mprB (Signal transduction histidine-protein kinase/phosphatase MprB) in Mycolicibacterium smegmatis

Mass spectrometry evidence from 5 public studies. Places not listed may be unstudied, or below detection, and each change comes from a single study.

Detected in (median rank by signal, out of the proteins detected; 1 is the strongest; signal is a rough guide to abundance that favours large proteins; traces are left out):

* cultured cells; no. 1700 of 3600 (5 studies, 1400 to 2600)

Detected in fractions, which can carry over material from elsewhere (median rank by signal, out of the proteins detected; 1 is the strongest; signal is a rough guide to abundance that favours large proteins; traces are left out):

* cultured cells, ribosomes; no. 780 of 3100 (1 study)

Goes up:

* heat shock 45 °C for 3 h vs 37 °C, wild type [Mycolicibacterium smegmatis MC2 155 cultures grown in 7H9 medium]: 1.5-fold (n=3)